**Arabidopsis thaliana RFC2 (Replication factor C subunit 2)**

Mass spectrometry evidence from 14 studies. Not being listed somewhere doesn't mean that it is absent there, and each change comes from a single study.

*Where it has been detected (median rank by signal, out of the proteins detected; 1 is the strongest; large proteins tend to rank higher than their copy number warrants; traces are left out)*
  embryo — #690 of 1900 (1 study)
  cultured cells — #1600 of 3500 (3 studies, 1000 to 2000)
  cell suspension culture — #2300 of 4800 (1 study)
  seedling — #2800 of 5100 (2 studies, 2600 to 3000)
  seed — #3500 of 7800 (1 study)
  root — #4100 of 7800 (2 studies, 3800 to 4400)
  whole plant — #4900 of 8500 (2 studies, 4000 to 5800)

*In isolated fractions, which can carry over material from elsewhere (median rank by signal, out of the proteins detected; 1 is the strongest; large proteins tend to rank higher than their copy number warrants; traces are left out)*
  seed, polysomes — #1200 of 6400 (1 study)
  seed, monosomes — #1700 of 5900 (1 study)

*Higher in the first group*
  phosphate vs phosphate-starved [Arabidopsis thaliana suspension cell cultures]: 1.5x (n=4)
  imbibed (48 h) vs freshly harvested seeds, polysomal fraction [seeds of Arabidopsis thaliana accession Col-0]: 3.1x (n=3)
  imbibed (48 h) vs after-ripened seeds, monosomal fraction [seeds of Arabidopsis thaliana accession Cvi-0]: 2.3x (n=3)

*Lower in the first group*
  nitrogen starvation vs control with nitrogen [Arabidopsis thaliana Col-0 plants]: 1.7x (n=4)
  nitrogen starvation vs control with nitrogen, in atg5 knockout [Arabidopsis thaliana plants]: 1.6x (n=4)

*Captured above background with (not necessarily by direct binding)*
  PCNA1-TagRFP pull-down vs Col-0 control pull-down [RFP-Trap pull-downs from buds of Arabidopsis thaliana]: quantified only in PCNA1-TagRFP (n=2)
  TRB3-GFP pull-down vs EDS1-GFP background control [anti-GFP pull-downs from nuclei-enriched extracts of leaves of transgenic Arabidopsis thaliana plants]: 3.5x (n=3)